cwf14 (Pre-mRNA-splicing factor cwf14) in Schizosaccharomyces pombe

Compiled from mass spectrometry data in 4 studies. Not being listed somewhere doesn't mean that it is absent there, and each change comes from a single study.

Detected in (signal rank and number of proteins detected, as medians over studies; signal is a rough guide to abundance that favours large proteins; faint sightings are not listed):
cultured cells  #1900 of 3000 (2 studies, 1600 to 2100)

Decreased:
phosphate-free medium for 24 h vs before starvation, in Schizosaccharomyces pombe whole-cell lysates: 1.3x
phosphate starvation for 12 h vs phosphate-replete medium, in culture medium of Schizosaccharomyces pombe cells grown in defined synthetic medium for 12 h: 2.5x (n=3)